**H9H2S9, Ig-like domain-containing protein in Macaca mulatta**

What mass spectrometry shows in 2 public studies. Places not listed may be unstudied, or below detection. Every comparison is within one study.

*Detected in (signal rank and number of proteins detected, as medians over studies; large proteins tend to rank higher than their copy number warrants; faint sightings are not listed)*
  femoral vein  no. 860 of 3300 (1 study)
  cecum  no. 1600 of 6500 (1 study)
  seminal plasma  no. 890 of 1600 (1 study)
  carotid artery  no. 1900 of 4500 (1 study)
  kidney  no. 2400 of 5900 (1 study)
  ileocecum  no. 2500 of 5300 (1 study)
  heart  no. 2000 of 3300 (1 study)
  skin of back  no. 2500 of 5300 (1 study)
  lung  no. 3100 of 6200 (1 study)